dut Deoxyuridine 5'-triphosphate nucleotidohydrolase, Clostridioides difficile [Q181Y7]

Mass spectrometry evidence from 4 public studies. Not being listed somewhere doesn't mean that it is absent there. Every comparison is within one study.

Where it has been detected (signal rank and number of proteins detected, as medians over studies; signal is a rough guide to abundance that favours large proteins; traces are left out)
• cultured cells (Clostridioides difficile with Agathobacter rectalis) | rank 570 of 1700 (1 study)
• cultured cells | rank 550 of 1600 (3 studies, 260 to 820)

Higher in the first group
• co-culture with Agathobacter rectalis vs mono-culture, in Clostridioides difficile 630 grown anaerobically in mGAM medium: 1.6x (n=4)

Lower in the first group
• spores vs vegetative cells, in spores of Clostridioides difficile 630 vs vegetative cells of Clostridioides difficile 630 grown in culture: 3.1x (n=3)